Title: Protein KAKU4 (KAKU4), Arabidopsis thaliana [Q949W6]

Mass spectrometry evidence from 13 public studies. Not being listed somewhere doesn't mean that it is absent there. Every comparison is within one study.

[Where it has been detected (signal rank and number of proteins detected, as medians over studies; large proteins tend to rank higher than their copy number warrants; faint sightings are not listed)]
- seed — rank 3100 of 7800 (1 study)
- seedling — rank 3100 of 5400 (6 studies, 2400 to 4200)
- cell suspension culture — rank 3100 of 4800 (1 study)

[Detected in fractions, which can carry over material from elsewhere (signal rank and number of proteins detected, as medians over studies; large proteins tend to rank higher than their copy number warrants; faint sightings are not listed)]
- leaf nuclei, nuclear extract — rank 280 of 1600 (1 study)

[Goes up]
- seeds of Arabidopsis thaliana accession Cvi-0 vs seeds of Arabidopsis thaliana accession Col-0 | Cvi-0 vs Col-0, imbibed seeds, polysomal fraction | 4.8-fold (n=3)

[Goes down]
- whole seedlings of Arabidopsis thaliana Col-0 grown 3 days in the dark | 48 h white light vs 0 h (etiolated) | 2.5-fold (n=3)
- whole seedlings of Arabidopsis thaliana Col-0 grown 3 days in the dark | 72 h white light vs 0 h (etiolated) | 1.7-fold (n=3)
- whole seedlings of Arabidopsis thaliana Col-0 grown 3 days in the dark | 96 h white light vs 0 h (etiolated) | 1.7-fold (n=3)
- 8-day-old dark-grown seedlings of Arabidopsis thaliana | lon1-1 mutant vs wild type Col-0 | 1.5-fold (n=3)

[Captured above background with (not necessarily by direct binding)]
- streptavidin pull-downs from 5-day-old Arabidopsis thaliana seedlings | nuclear TurboID-YFP-NLS vs wild type, both with 50 µM biotin for 3 h | quantified only in nuclear TbID 3 h (n=3)
- streptavidin pull-downs from biotin-treated 7-day-old Arabidopsis thaliana seedlings | GBPL3-TurboID-3HA pull-down vs wild-type control pull-down | quantified only in GBPL3 bait (n=2)
- streptavidin pull-downs from one-week-old Arabidopsis thaliana seedlings | CRWN1-TurboID pull-down vs wild-type control | quantified only in CRWN1 bait (n=3)
- streptavidin pull-downs from one-week-old Arabidopsis thaliana seedlings | CRWN3-TurboID pull-down vs wild-type control | quantified only in CRWN3 bait (n=3)